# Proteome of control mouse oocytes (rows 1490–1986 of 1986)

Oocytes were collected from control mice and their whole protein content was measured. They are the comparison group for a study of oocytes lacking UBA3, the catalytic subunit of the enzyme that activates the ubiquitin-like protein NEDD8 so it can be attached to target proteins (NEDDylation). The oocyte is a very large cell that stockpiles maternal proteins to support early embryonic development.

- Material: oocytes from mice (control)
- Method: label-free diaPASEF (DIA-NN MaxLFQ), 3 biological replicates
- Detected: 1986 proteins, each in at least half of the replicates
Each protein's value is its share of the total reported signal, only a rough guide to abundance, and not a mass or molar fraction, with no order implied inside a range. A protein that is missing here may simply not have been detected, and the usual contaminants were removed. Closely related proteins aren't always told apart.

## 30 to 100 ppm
Abce1 (ATP-binding cassette sub-family E member 1); Abhd6 (Monoacylglycerol lipase ABHD6); Acad11 (Acyl-CoA dehydrogenase family member 11); Acad9 (Complex I assembly factor ACAD9, mitochondrial); Acot2 (Acyl-coenzyme A thioesterase 2, mitochondrial); Acp1 (Low molecular weight phosphotyrosine protein phosphatase); Acsf2 (Medium-chain acyl-CoA ligase ACSF2, mitochondrial); Agps (Alkyldihydroxyacetonephosphate synthase, peroxisomal); Anxa5 (Annexin A5); Ap2a1 (AP-2 complex subunit alpha-1); Atg2a (Autophagy-related protein 2 homolog A); Atg4a (Cysteine protease ATG4A); Atic (Bifunctional purine biosynthesis protein ATIC); Atp11c (Phospholipid-transporting ATPase 11C); Bcap31 (B-cell receptor-associated protein 31); Bspry (B box and SPRY domain-containing protein); Calcoco1 (Calcium-binding and coiled-coil domain-containing protein 1); Camsap1 (Calmodulin-regulated spectrin-associated protein 1); Camsap3 (Calmodulin-regulated spectrin-associated protein 3); Cfap36 (Cilia- and flagella-associated protein 36); Cmtr1 (Cap-specific mRNA (nucleoside-2'-O-)-methyltransferase 1); Cul4a (Cullin-4A); Dcaf1 (DDB1- and CUL4-associated factor 1); Dctn4 (Dynactin subunit 4); Ddhd2 (Triacylglycerol hydrolase DDHD2); Ddx46 (Probable ATP-dependent RNA helicase DDX46).
Dock9 (Dedicator of cytokinesis protein 9); Drg1 (Developmentally-regulated GTP-binding protein 1); Egln1 (Egl nine homolog 1); Eif2b2 (Translation initiation factor eIF2B subunit beta); Emc8 (ER membrane protein complex subunit 8); Erfe (Erythroferrone); Etf1 (Eukaryotic peptide chain release factor subunit 1); Exoc1 (Exocyst complex component 1); Fam234a (Protein FAM234A); Farsa (Phenylalanine--tRNA ligase alpha subunit); Fbl (rRNA 2'-O-methyltransferase fibrillarin); Fmr1 (Fragile X messenger ribonucleoprotein 1); Fnbp1l (Formin-binding protein 1-like); Gaa (Lysosomal alpha-glucosidase); Gcat (2-amino-3-ketobutyrate coenzyme A ligase, mitochondrial); Gipc1 (PDZ domain-containing protein GIPC1); Gnai3 (Guanine nucleotide-binding protein G(i) subunit alpha-3); Gnl1 (Guanine nucleotide-binding protein-like 1); Gpx1 (Glutathione peroxidase 1); Grpel1 (GrpE protein homolog 1, mitochondrial); Gstz1 (Maleylacetoacetate isomerase); Hdhd5 (Haloacid dehalogenase-like hydrolase domain-containing 5); Hectd3 (E3 ubiquitin-protein ligase HECTD3); Idh2 (Isocitrate dehydrogenase [NADP], mitochondrial); Itgav (Integrin alpha-V); Kpna3 (Importin subunit alpha-4).
Ldhd (Probable D-lactate dehydrogenase, mitochondrial); Letm1 (Mitochondrial proton/calcium exchanger protein); Luc7l2 (Putative RNA-binding protein Luc7-like 2); Lyrm4 (LYR motif-containing protein 4); Map3k5 (Mitogen-activated protein kinase kinase kinase 5); Mark2 (Serine/threonine-protein kinase MARK2); Mastl (Serine/threonine-protein kinase greatwall); Med4 (Mediator of RNA polymerase II transcription subunit 4); Mtdh (Protein LYRIC); Mthfd2 (Bifunctional methylenetetrahydrofolate dehydrogenase/cyclohydrolase, mitochondrial); Mtor (Serine/threonine-protein kinase mTOR); Mtr (Methionine synthase); Nadk2 (NAD kinase 2, mitochondrial); Ndrg4 (Protein NDRG4); Necap2 (Adaptin ear-binding coat-associated protein 2); Nedd4 (E3 ubiquitin-protein ligase NEDD4); Nhlrc2 (NHL repeat-containing protein 2); Ntpcr (Cancer-related nucleoside-triphosphatase homolog); Nudt16l1 (Tudor-interacting repair regulator protein); Nudt9 (ADP-ribose pyrophosphatase, mitochondrial); Nup98 (Nuclear pore complex protein Nup98-Nup96); Ociad1 (OCIA domain-containing protein 1); Ogt (UDP-N-acetylglucosamine--peptide N-acetylglucosaminyltransferase 110 kDa subunit); Parp4 (Protein mono-ADP-ribosyltransferase PARP4); Pdp1 ([Pyruvate dehydrogenase [acetyl-transferring]]-phosphatase 1, mitochondrial); Pex1 (Peroxisomal ATPase PEX1).
Pex5 (Peroxisomal targeting signal 1 receptor); Pfkp (ATP-dependent 6-phosphofructokinase, platelet type); Pik3c2a (Phosphatidylinositol 4-phosphate 3-kinase C2 domain-containing subunit alpha); Pip4k2a (Phosphatidylinositol 5-phosphate 4-kinase type-2 alpha); Pithd1 (PITH domain-containing protein 1); Pld1 (Phospholipase D1); Pold1 (DNA polymerase delta catalytic subunit); Ppp1r9b (Neurabin-2); Psmd14 (26S proteasome non-ATPase regulatory subunit 14); Ptgr1 (Prostaglandin reductase 1); Ptpa (Serine/threonine-protein phosphatase 2A activator); Ptprf (Receptor-type tyrosine-protein phosphatase F); Rdh14 (Retinol dehydrogenase 14); Rnh1 (Ribonuclease inhibitor); Rpa2 (Replication protein A 32 kDa subunit); Rpl13 (Large ribosomal subunit protein eL13); Rps6ka6 (Ribosomal protein S6 kinase alpha-6); Rrbp1 (Ribosome-binding protein 1); RtcA (RNA 3'-terminal phosphate cyclase); Samhd1 (Deoxynucleoside triphosphate triphosphohydrolase SAMHD1); Samm50 (Sorting and assembly machinery component 50 homolog); Scg3 (Secretogranin-3); Scyl1 (N-terminal kinase-like protein); Sec61a1 (Protein transport protein Sec61 subunit alpha isoform 1); Set (Protein SET); Sh3gl1 (Endophilin-A2).
Shcbp1 (SHC SH2 domain-binding protein 1); Shmt2 (Serine hydroxymethyltransferase, mitochondrial); Slc12a7 (Solute carrier family 12 member 7); Slc12a9 (Solute carrier family 12 member 9); Slc16a3 (Monocarboxylate transporter 4); Slc25a11 (Mitochondrial 2-oxoglutarate/malate carrier protein); Slc39a10 (Zinc transporter ZIP10); Slc4a8 (Electroneutral sodium bicarbonate exchanger 1); Snx4 (Sorting nexin-4); Sorbs2 (Sorbin and SH3 domain-containing protein 2); Srm (Spermidine synthase); Stard13 (StAR-related lipid transfer protein 13); Stt3a (Dolichyl-diphosphooligosaccharide--protein glycosyltransferase subunit STT3A); Suclg1 (Succinate--CoA ligase [ADP/GDP-forming] subunit alpha, mitochondrial); Syap1 (Synapse-associated protein 1); Synj1 (Synaptojanin-1); Taf7 (Transcription initiation factor TFIID subunit 7); Tanc1 (Protein TANC1); Tmem59 (Transmembrane protein 59); Tnpo2 (Transportin-2); Trafd1 (TRAF-type zinc finger domain-containing protein 1); Trmt11 (tRNA (guanine(10)-N(2))-methyltransferase TRMT11); Ttc19 (Tetratricopeptide repeat protein 19, mitochondrial); Ubxn4 (UBX domain-containing protein 4); Ubxn6 (UBX domain-containing protein 6); Ufl1 (E3 UFM1-protein ligase 1).
Usp19 (Ubiquitin carboxyl-terminal hydrolase 19); Uxs1 (UDP-glucuronic acid decarboxylase 1); Vps13c (Intermembrane lipid transfer protein VPS13C); Vps52 (Vacuolar protein sorting-associated protein 52 homolog); Vti1a (Vesicle transport through interaction with t-SNAREs homolog 1A); Wasl (Actin nucleation-promoting factor WASL); Xrcc5 (X-ray repair cross-complementing protein 5); Yap1 (Transcriptional coactivator YAP1); Yars2 (Tyrosine--tRNA ligase, mitochondrial); Ykt6 (Synaptobrevin homolog YKT6); Ythdf3 (YTH domain-containing family protein 3).

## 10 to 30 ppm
Aarsd1 (Alanyl-tRNA editing protein Aarsd1); Abcf2 (ATP-binding cassette sub-family F member 2); Ablim2 (Actin-binding LIM protein 2); Acacb (Acetyl-CoA carboxylase 2); Acads (Short-chain specific acyl-CoA dehydrogenase, mitochondrial); Acly (ATP-citrate synthase); Acsl4 (Long-chain-fatty-acid--CoA ligase 4); Actl6a (Actin-like protein 6A); Actr10 (Actin-related protein 10); Actr1b (Beta-centractin); Acyp1 (Acylphosphatase-1); Adck1 (AarF domain-containing protein kinase 1); Add1 (Alpha-adducin).
Adss1 (Adenylosuccinate synthetase isozyme 1); Akt2 (RAC-beta serine/threonine-protein kinase); Aktip (AKT-interacting protein); Aldh1l1 (Cytosolic 10-formyltetrahydrofolate dehydrogenase); Aldh3a2 (Aldehyde dehydrogenase family 3 member A2); Alg1 (Chitobiosyldiphosphodolichol beta-mannosyltransferase); Alg13 (UDP-N-acetylglucosamine transferase subunit ALG13); Ankrd17 (Ankyrin repeat domain-containing protein 17); Ano10 (Anoctamin-10); Anxa3 (Annexin A3); Anxa4 (Annexin A4); Ap2a2 (AP-2 complex subunit alpha-2); Ap3b1 (AP-3 complex subunit beta-1).
Ap3m1 (AP-3 complex subunit mu-1); Apip (Methylthioribulose-1-phosphate dehydratase); Aplf (Aprataxin and PNK-like factor); Arhgef18 (Rho guanine nucleotide exchange factor 18); Arl2 (ADP-ribosylation factor-like protein 2); Arl3 (ADP-ribosylation factor-like protein 3); Art4 (Ecto-ADP-ribosyltransferase 4); Arvcf (Splicing regulator ARVCF); Ascc3 (Activating signal cointegrator 1 complex subunit 3); Aspm (Abnormal spindle-like microcephaly-associated protein homolog); Atg7 (Ubiquitin-like modifier-activating enzyme ATG7); Atp13a1 (Endoplasmic reticulum transmembrane helix translocase); Atp6v0a4 (V-type proton ATPase 116 kDa subunit a 4).
Atxn10 (Ataxin-10); Avl9 (Late secretory pathway protein AVL9 homolog); Bin2 (Bridging integrator 2); Bmpr2 (Bone morphogenetic protein receptor type-2); Bod1 (Biorientation of chromosomes in cell division protein 1); Bsdc1 (BSD domain-containing protein 1); Btrc (F-box/WD repeat-containing protein 1A); C2cd2 (C2 domain-containing protein 2); Casp2 (Caspase-2); Ccdc69 (Coiled-coil domain-containing protein 69); Ccnb2 (G2/mitotic-specific cyclin-B2); Cd2ap (CD2-associated protein); Cdc25b (M-phase inducer phosphatase 2).
Cdc34 (Ubiquitin-conjugating enzyme E2 R1); Cdc42bpb (Serine/threonine-protein kinase MRCK beta); Cdh1 (Cadherin-1); Chchd3 (MICOS complex subunit Mic19); Chd4 (Chromodomain-helicase-DNA-binding protein 4); Ckap4 (Cytoskeleton-associated protein 4); Clasp2 (CLIP-associating protein 2); Cnot10 (CCR4-NOT transcription complex subunit 10); Cnot2 (CCR4-NOT transcription complex subunit 2); Cnpy4 (Protein canopy homolog 4); Cog5 (Conserved oligomeric Golgi complex subunit 5); Cog6 (Conserved oligomeric Golgi complex subunit 6); Cog7 (Conserved oligomeric Golgi complex subunit 7).
Col6a4 (Collagen alpha-4(VI) chain); Cops7b (COP9 signalosome complex subunit 7b); Cotl1 (Coactosin-like protein); Cpox (Oxygen-dependent coproporphyrinogen-III oxidase, mitochondrial); Cpsf1 (Cleavage and polyadenylation specificity factor subunit 1); Cpsf2 (Cleavage and polyadenylation specificity factor subunit 2); Crot (Peroxisomal carnitine O-octanoyltransferase); Csnk2b (Casein kinase II subunit beta); Ctnnbl1 (Beta-catenin-like protein 1); Cutc (Copper homeostasis protein cutC homolog); Cyrib (CYFIP-related Rac1 interactor B); Dap3 (Small ribosomal subunit protein mS29); Dcaf11 (DDB1- and CUL4-associated factor 11).
Dcps (m7GpppX diphosphatase); Ddx4 (ATP-dependent RNA helicase DDX4); Decr1 (2,4-dienoyl-CoA reductase [(3E)-enoyl-CoA-producing], mitochondrial); Dennd11 (DENN domain-containing protein 11); Dennd4c (DENN domain-containing protein 4C); Dgke (Diacylglycerol kinase epsilon); Dhx30 (ATP-dependent RNA helicase DHX30); Dnaaf5 (Dynein axonemal assembly factor 5); Dnajb1 (DnaJ homolog subfamily B member 1); Dnajb6 (DnaJ homolog subfamily B member 6); Dnajc11 (DnaJ homolog subfamily C member 11); Dnajc2 (DnaJ homolog subfamily C member 2); Dnm3 (Dynamin-3).
Dock1 (Dedicator of cytokinesis protein 1); Dock6 (Dedicator of cytokinesis protein 6); Dpm1 (Dolichol-phosphate mannosyltransferase subunit 1); Dpp3 (Dipeptidyl peptidase 3); Drg2 (Developmentally-regulated GTP-binding protein 2); Dst (Dystonin); Dym (Dymeclin); Eif3f (Eukaryotic translation initiation factor 3 subunit F); Emc1 (ER membrane protein complex subunit 1); Entpd5 (Ectonucleoside triphosphate diphosphohydrolase 5); Epg5 (Ectopic P granules protein 5 homolog); Eps8 (Epidermal growth factor receptor kinase substrate 8); Ercc6l (DNA excision repair protein ERCC-6-like).
Ermp1 (Endoplasmic reticulum metallopeptidase 1); Espl1 (Separin); Ethe1 (Persulfide dioxygenase ETHE1, mitochondrial); Exoc4 (Exocyst complex component 4); Fars2 (Phenylalanine--tRNA ligase, mitochondrial); Fastkd5 (FAST kinase domain-containing protein 5, mitochondrial); Fbxo21 (F-box only protein 21); Fbxw11 (F-box/WD repeat-containing protein 11); Fgg (Fibrinogen gamma chain); Fig4 (Polyphosphoinositide phosphatase); Fn3krp (Ketosamine-3-kinase); Fry (Protein furry homolog); Gatad2a (Transcriptional repressor p66 alpha).
Get4 (Golgi to ER traffic protein 4 homolog); Gins3 (DNA replication complex GINS protein PSF3); Gna11 (Guanine nucleotide-binding protein subunit alpha-11); Gna13 (Guanine nucleotide-binding protein subunit alpha-13); Gnpat (Dihydroxyacetone phosphate acyltransferase); Grcc10 (Protein C10); Grsf1 (G-rich sequence factor 1); Gtse1 (G2 and S phase-expressed protein 1); Hbs1l (HBS1-like protein); Hdac2 (Histone deacetylase 2); Heatr5b (HEAT repeat-containing protein 5B); Herc4 (Probable E3 ubiquitin-protein ligase HERC4); Hexd (Hexosaminidase D).
Hgs (Hepatocyte growth factor-regulated tyrosine kinase substrate); Hid1 (Protein HID1); Hikeshi (Protein Hikeshi); Hint2 (Adenosine 5'-monophosphoramidase HINT2); Hnrnpc (Heterogeneous nuclear ribonucleoproteins C1/C2); Hsdl1 (Inactive hydroxysteroid dehydrogenase-like protein 1); Hspa2 (Heat shock-related 70 kDa protein 2); Htra2 (Serine protease HTRA2, mitochondrial); Htt (Huntingtin); Igf2r (Cation-independent mannose-6-phosphate receptor); Ipo11 (Importin-11); Iqsec1 (IQ motif and SEC7 domain-containing protein 1); Isoc1 (Isochorismatase domain-containing protein 1).
Itgb5 (Integrin beta-5); Jak1 (Tyrosine-protein kinase JAK1); Kctd3 (BTB/POZ domain-containing protein KCTD3); Klhl13 (Kelch-like protein 13); Kyat3 (Kynurenine--oxoglutarate transaminase 3); L2hgdh (L-2-hydroxyglutarate dehydrogenase, mitochondrial); Lama2 (Laminin subunit alpha-2); Lbr (Delta(14)-sterol reductase LBR); Lhpp (Phospholysine phosphohistidine inorganic pyrophosphate phosphatase); Lig1 (DNA ligase 1); Lipt2 (Octanoyl-[acyl-carrier-protein]:protein N-octanoyltransferase LIPT2, mitochondrial); Lman2 (Vesicular integral-membrane protein VIP36); Lnpep (Leucyl-cystinyl aminopeptidase).
Lonp2 (Lon protease homolog 2, peroxisomal); Luc7l3 (Luc7-like protein 3); Mapk8 (Mitogen-activated protein kinase 8); Mapre1 (Microtubule-associated protein RP/EB family member 1); Marf1 (Meiosis regulator and mRNA stability factor 1); Matr3 (Matrin-3); Mbd3 (Methyl-CpG-binding domain protein 3); Mcm2 (DNA replication licensing factor MCM2); Mcm3 (DNA replication licensing factor MCM3); Mcu (Calcium uniporter protein, mitochondrial); Mcur1 (Mitochondrial calcium uniporter regulator 1); Med23 (Mediator of RNA polymerase II transcription subunit 23); Men1 (Menin).
Mgat4a (Alpha-1,3-mannosyl-glycoprotein 4-beta-N-acetylglucosaminyltransferase A); Minpp1 (Multiple inositol polyphosphate phosphatase 1); Mospd2 (Motile sperm domain-containing protein 2); Mov10 (Putative helicase MOV-10); Mrps27 (Small ribosomal subunit protein mS27); Mtch1 (Mitochondrial carrier homolog 1); Mtmr2 (Phosphatidylinositol-3,5-bisphosphate 3-phosphatase MTMR2); Mtnd1 (NADH-ubiquinone oxidoreductase chain 1); Mycbp2 (E3 ubiquitin-protein ligase MYCBP2); Myo9b (Unconventional myosin-IXb); Myocos (Myocilin opposite strand protein); Naa25 (N-alpha-acetyltransferase 25, NatB auxiliary subunit); Ndc1 (Nucleoporin NDC1).
Ndufb4 (NADH dehydrogenase [ubiquinone] 1 beta subcomplex subunit 4); Ndufs1 (NADH-ubiquinone oxidoreductase 75 kDa subunit, mitochondrial); Ndufs2 (NADH dehydrogenase [ubiquinone] iron-sulfur protein 2, mitochondrial); Nisch (Nischarin); Nkiras1 (NF-kappa-B inhibitor-interacting Ras-like protein 1); Nlrp9c (NACHT, LRR and PYD domains-containing protein 9C); Nobox (Homeobox protein NOBOX); Nop56 (Nucleolar protein 56); Nop58 (Nucleolar protein 58); Npm1 (Nucleophosmin); Nubpl (Iron-sulfur cluster transfer protein NUBPL); Numa1 (Nuclear mitotic apparatus protein 1); Nup133 (Nuclear pore complex protein Nup133).
Nup155 (Nuclear pore complex protein Nup155); Nup160 (Nuclear pore complex protein Nup160); Nup188 (Nucleoporin NUP188); Nup62 (Nuclear pore glycoprotein p62); Nup85 (Nuclear pore complex protein Nup85); Oga (Protein O-GlcNAcase); Oog3 (Oogenesin-3); Optn (Optineurin); Orc4 (Origin recognition complex subunit 4); Osbpl10 (Oxysterol-binding protein-related protein 10); P3h1 (Prolyl 3-hydroxylase 1); Pa2g4 (Proliferation-associated protein 2G4); Pacs1 (Phosphofurin acidic cluster sorting protein 1).
Paics (Bifunctional phosphoribosylaminoimidazole carboxylase/phosphoribosylaminoimidazole succinocarboxamide synthetase); Panx1 (Pannexin-1); Pard3 (Partitioning defective 3 homolog); Patj (InaD-like protein); Pcbp1 (Poly(rC)-binding protein 1); Pdcd2l (Programmed cell death protein 2-like); Pdlim1 (PDZ and LIM domain protein 1); Pdlim2 (PDZ and LIM domain protein 2); Pelp1 (Proline-, glutamic acid- and leucine-rich protein 1); Pex19 (Peroxisomal biogenesis factor 19); Pgp (Glycerol-3-phosphate phosphatase); Pigk (GPI-anchor transamidase); Pikfyve (1-phosphatidylinositol 3-phosphate 5-kinase).
Piwil2 (Piwi-like protein 2); Plekhg3 (Pleckstrin homology domain-containing family G member 3); Plg (Plasminogen); Plxna1 (Plexin-A1); Pmf1 (Polyamine-modulated factor 1); Pofut2 (GDP-fucose protein O-fucosyltransferase 2); Ppip5k2 (Inositol hexakisphosphate and diphosphoinositol-pentakisphosphate kinase 2); Ppwd1 (Peptidylprolyl isomerase domain and WD repeat-containing protein 1); Prps2/Prps1 (Ribose-phosphate pyrophosphokinase 2); Psmd10 (26S proteasome non-ATPase regulatory subunit 10); Psme4 (Proteasome activator complex subunit 4); Ptpra (Receptor-type tyrosine-protein phosphatase alpha); Ptprd (Receptor-type tyrosine-protein phosphatase delta).
Ptpre (Receptor-type tyrosine-protein phosphatase epsilon); Ptrh2 (Peptidyl-tRNA hydrolase 2, mitochondrial); Pxmp2 (Peroxisomal membrane protein 2); Rab4b (Ras-related protein Rab-4B); Rai14 (Ankycorbin); Ranbp2 (E3 SUMO-protein ligase RanBP2); Rapgef5 (Rap guanine nucleotide exchange factor 5); Rbm25 (RNA-binding protein 25); Rbm26 (RNA-binding protein 26); Rela (Transcription factor p65); Retreg3 (Reticulophagy regulator 3); Rfc1 (Replication factor C subunit 1); Rfc2 (Replication factor C subunit 2).
Rfc5 (Replication factor C subunit 5); Rictor (Rapamycin-insensitive companion of mTOR); Rnf14 (E3 ubiquitin-protein ligase RNF14); Rnls (Renalase); Rock1 (Rho-associated protein kinase 1); Rpa3 (Replication protein A 14 kDa subunit); Rps12 (Small ribosomal subunit protein eS12); Rps23 (Small ribosomal subunit protein uS12); Rpusd4 (Pseudouridylate synthase RPUSD4, mitochondrial); Rsc1a1 (Regulatory solute carrier protein family 1 member 1); Ruvbl2 (RuvB-like 2); Scrib (Protein scribble homolog); Selenof (Selenoprotein F).
Sf3a1 (Splicing factor 3A subunit 1); Sf3b1 (Splicing factor 3B subunit 1); Sf3b2 (Splicing factor 3B subunit 2); Sh3kbp1 (SH3 domain-containing kinase-binding protein 1); Sil1 (Nucleotide exchange factor SIL1); Sin3b (Paired amphipathic helix protein Sin3b); Ska3 (SKA complex subunit 3); Skic8 (Superkiller complex protein 8); Slc26a7 (Anion exchange transporter); Slc27a1 (Long-chain fatty acid transport protein 1); Slc27a4 (Long-chain fatty acid transport protein 4); Slc9a3 (Sodium/hydrogen exchanger 3); Smchd1 (Structural maintenance of chromosomes flexible hinge domain-containing protein 1).
Snap23 (Synaptosomal-associated protein 23); Snap47 (Synaptosomal-associated protein 47); Snx3 (Sorting nexin-3); Spc25 (Kinetochore protein Spc25); Spg7 (Mitochondrial inner membrane m-AAA protease component paraplegin); Srgap2 (SLIT-ROBO Rho GTPase-activating protein 2); Srp68 (Signal recognition particle subunit SRP68); Srsf10 (Serine/arginine-rich splicing factor 10); Stambp (STAM-binding protein); Stxbp1 (Syntaxin-binding protein 1); Styk1 (Tyrosine-protein kinase STYK1); Sympk (Symplekin); Taldo1 (Transaldolase).
Tbc1d9b (TBC1 domain family member 9B); Tbcc (Tubulin-specific chaperone C); Tbl2 (Transducin beta-like protein 2); Tcl1b1 (Protein TCL1B1); Tdrd5 (Tudor domain-containing protein 5); Tent5c (Terminal nucleotidyltransferase 5C); Tfb1m (Dimethyladenosine transferase 1, mitochondrial); Thoc2 (THO complex subunit 2); Tln2 (Talin-2); Tmed5 (Transmembrane emp24 domain-containing protein 5); Tmem131l (Transmembrane protein 131-like); Tmod3 (Tropomodulin-3); Tnpo3 (Transportin-3).
Tomm70 (Mitochondrial import receptor subunit TOM70); Trappc2 (Trafficking protein particle complex subunit 2); Tspan33 (Tetraspanin-33); Ttc27 (Tetratricopeptide repeat protein 27); Ttn (Titin); Tubg2 (Tubulin gamma-2 chain); U2af2 (Splicing factor U2AF 65 kDa subunit); Ubap2 (Ubiquitin-associated protein 2); Ube2q2 (Ubiquitin-conjugating enzyme E2 Q2); Ube4a (Ubiquitin conjugation factor E4 A); Ubr3 (E3 ubiquitin-protein ligase UBR3); Ubxn7 (UBX domain-containing protein 7); Uqcrfs1 (Cytochrome b-c1 complex subunit Rieske, mitochondrial).
Usp24 (Ubiquitin carboxyl-terminal hydrolase 24); Usp48 (Ubiquitin carboxyl-terminal hydrolase 48); Vapb (Vesicle-associated membrane protein-associated protein B); Vcpkmt (Protein N-lysine methyltransferase METTL21D); Vps16 (Vacuolar protein sorting-associated protein 16 homolog); Vps39 (Vam6/Vps39-like protein); Vwa8 (von Willebrand factor A domain-containing protein 8); Washc4 (WASH complex subunit 4); Washc5 (WASH complex subunit 5); Wbp2 (WW domain-binding protein 2); Wdr13 (WD repeat-containing protein 13); Wdr48 (WD repeat-containing protein 48); Wdtc1 (WD and tetratricopeptide repeats protein 1).
Wee2 (Wee1-like protein kinase 2); Wnk1 (Serine/threonine-protein kinase WNK1); Wwc2 (Protein WWC2).

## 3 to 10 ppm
Abhd5 (1-acylglycerol-3-phosphate O-acyltransferase ABHD5); Anapc1 (Anaphase-promoting complex subunit 1); Armh3 (Armadillo-like helical domain-containing protein 3); Cacybp (Calcyclin-binding protein); Cdipt (CDP-diacylglycerol--inositol 3-phosphatidyltransferase); D2hgdh (D-2-hydroxyglutarate dehydrogenase, mitochondrial); Dpysl5 (Dihydropyrimidinase-related protein 5); Flot1 (Flotillin-1); Glt8d1 (Glycosyltransferase 8 domain-containing protein 1); Hmbs (Porphobilinogen deaminase); Leo1 (RNA polymerase-associated protein LEO1); Mboat7 (Membrane-bound acylglycerophosphatidylinositol O-acyltransferase MBOAT7); Metap2 (Methionine aminopeptidase 2); Mmut (Methylmalonyl-CoA mutase, mitochondrial).
Nmt2 (Glycylpeptide N-tetradecanoyltransferase 2); Patl1 (Protein PAT1 homolog 1); Polg2 (DNA polymerase subunit gamma-2); Ppp2r1b (Serine/threonine-protein phosphatase 2A 65 kDa regulatory subunit A beta isoform); Ppp2r5c (Serine/threonine-protein phosphatase 2A 56 kDa regulatory subunit gamma isoform); Prkdc (DNA-dependent protein kinase catalytic subunit); Rab32 (Ras-related protein Rab-32); Saal1 (Protein SAAL1); Slk (STE20-like serine/threonine-protein kinase); Srpra (Signal recognition particle receptor subunit alpha); Tesk2 (Dual specificity testis-specific protein kinase 2); Tmem143 (Transmembrane protein 143); Top3b (DNA topoisomerase 3-beta-1); Usp8 (Ubiquitin carboxyl-terminal hydrolase 8).